# Zea mays LOC541901 Isopentenyl pyrophosphate isomerase

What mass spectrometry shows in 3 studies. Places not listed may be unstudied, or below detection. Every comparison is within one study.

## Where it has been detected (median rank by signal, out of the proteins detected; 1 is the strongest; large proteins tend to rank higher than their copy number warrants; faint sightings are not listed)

root	#1600 of 5200 (1 study)

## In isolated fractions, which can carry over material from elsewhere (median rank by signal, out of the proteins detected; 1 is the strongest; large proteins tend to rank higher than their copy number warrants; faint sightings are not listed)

root apoplast, apoplastic fluid	#180 of 1200 (1 study)

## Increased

leaves of popcorn maize seedlings of the osmotic-tolerant inbred line 1824-2; PEG osmotic stress vs control in tolerant line: 3.1× (n=3)